== Isoquinoline 1-oxidoreductase, beta subunit (PP_3622) in Pseudomonas putida [Q88GU5] ==

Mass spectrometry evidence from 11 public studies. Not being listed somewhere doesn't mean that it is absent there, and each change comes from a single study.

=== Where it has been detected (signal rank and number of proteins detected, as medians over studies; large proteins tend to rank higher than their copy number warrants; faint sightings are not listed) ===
• cultured cells | no. 930 of 2100 (9 studies, middle half 820 to 990)

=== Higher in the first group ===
• isoprenol vs no isoprenol [Pseudomonas putida KT2440 strain HGL0496 cultured in M9 glucose medium]: 5.6x (n=3)
• isoprenol vs no isoprenol [Pseudomonas putida KT2440 strain HGL0500 cultured in M9 glucose medium]: 5.5x (n=3)
• isoprenol vs no isoprenol [Pseudomonas putida KT2440 strain HGL0638 cultured in M9 glucose medium]: 1.5x (n=3)
• isoprenol vs no isoprenol [Pseudomonas putida KT2440 strain HGL0640 cultured in M9 glucose medium]: 2.2x (n=3)
• acetate vs glucose as carbon source [Pseudomonas putida KT2440 wild-type strain cultures]: 6.2x (n=3)
• 1 g/L isoprenol vs glucose [Pseudomonas putida KT2440 wild-type cells carrying plasmid pTE518]: 2.5x (n=2)
• 2 g/L isoprenol vs glucose [Pseudomonas putida KT2440 wild-type cells carrying plasmid pTE518]: 3x (n=2)
• 24 h vs 8 h in deepwell plates [Pseudomonas putida KT2440 engineered strain 2595]: 1.8x (n=3)
• 24 h vs 8 h in tubes [Pseudomonas putida KT2440 engineered strain 2595]: 2.7x (n=3)
• 48 h vs 8 h in tubes [Pseudomonas putida KT2440 engineered strain 2595]: 2x (n=3)
• CRISPRi PP_0813+PP_0814+PP_0815 vs control strain [Pseudomonas putida KT2440 CRISPRi strains engineered for isoprenol production]: 10x (n=3)
• CRISPRi PP_0814+PP_0815+PP_1506 vs control strain [Pseudomonas putida KT2440 CRISPRi strains engineered for isoprenol production]: 6.9x (n=3)

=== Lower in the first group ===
• L-malate added to D-alanine vs D-alanine alone [engineered Pseudomonas putida KT2440 strain grown in M9 minimal medium]: 3.1x (n=3)
• 48 h vs 8 h in deepwell plates [Pseudomonas putida KT2440 engineered strain 2595]: 2.9x (n=3)
• 50 uM PQQ vs DMSO, start-phase culture [Pseudomonas putida KT2440 cells]: 1.7x (n=4)